Caenorhabditis elegans Probable ATP synthase subunit g 1, mitochondrial (asg-1)

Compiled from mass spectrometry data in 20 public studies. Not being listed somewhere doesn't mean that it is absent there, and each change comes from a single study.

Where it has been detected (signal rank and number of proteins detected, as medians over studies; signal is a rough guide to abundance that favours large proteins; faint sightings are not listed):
  L4 larva | no. 97 of 6000 (1 study)
  whole body | no. 410 of 5100 (6 studies, 220 to 1500)
  germline | no. 220 of 720 (1 study)
  adult worm | no. 520 of 2100 (1 study)
  gonad | no. 570 of 2500 (1 study)
  larva | no. 760 of 3300 (1 study)
  whole organism | no. 1000 of 4100 (6 studies, 450 to 1800)
  dauer larva | no. 950 of 3100 (1 study)
  intestine | no. 830 of 2100 (1 study)
  young adult | no. 1400 of 5200 (2 studies, 920 to 1800)
  gravid adult | no. 1200 of 3400 (1 study)

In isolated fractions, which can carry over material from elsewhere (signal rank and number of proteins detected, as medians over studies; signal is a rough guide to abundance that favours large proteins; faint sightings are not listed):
  L4 larva, mitochondria | no. 85 of 5900 (1 study)
  whole animal, polysomes | no. 480 of 2900 (1 study)

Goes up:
  single whole adult Caenorhabditis elegans worms; adult day 10 vs adult day 5: 2x (n=10)

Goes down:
  single whole adult Caenorhabditis elegans worms; adult day 5 vs adult day 1: 2.6x (n=11)
  whole adult C. elegans worms; daf-2(e1370) vs wild type, both at day 15 of adulthood: 1.5x (n=4)

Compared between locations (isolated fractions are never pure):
  Caenorhabditis elegans; gonad vs intestine, single-worm tissue: 1.7x higher (n=6)